Beta-alanine--pyruvate aminotransferase (bauA) in Pseudomonas aeruginosa

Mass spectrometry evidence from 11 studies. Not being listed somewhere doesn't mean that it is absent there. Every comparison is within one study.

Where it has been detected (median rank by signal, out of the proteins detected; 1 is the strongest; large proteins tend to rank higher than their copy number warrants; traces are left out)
- cultured cells	no. 760 of 3000 (9 studies, middle half 420 to 1200)
- cultured cells (Pseudomonas aeruginosa with Pseudomonas phage WCHPA-P1)	no. 1500 of 3400 (1 study)

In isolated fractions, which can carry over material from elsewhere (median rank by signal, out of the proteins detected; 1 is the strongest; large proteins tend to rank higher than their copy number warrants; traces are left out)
- cultured cells, membranes	no. 1000 of 3600 (1 study)

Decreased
- Pseudomonas aeruginosa cultured in LB medium to early stationary phase; oxaborole-resistant mutant 5 vs wild type: 3.1× (n=4)
- Pseudomonas aeruginosa cultured in LB medium to early stationary phase; oxaborole-resistant mutant 7 vs wild type: 3.4× (n=4)
- Pseudomonas aeruginosa cultured in LB medium to early stationary phase; oxaborole-resistant mutant 10 vs wild type: 3.5× (n=4)
- Pseudomonas aeruginosa cultured in LB medium to early stationary phase; oxaborole-resistant mutant 11 vs wild type: 4× (n=4)
- Pseudomonas aeruginosa PAO1 cells; 10 µM D3 vs DMSO: 1.6× (n=4)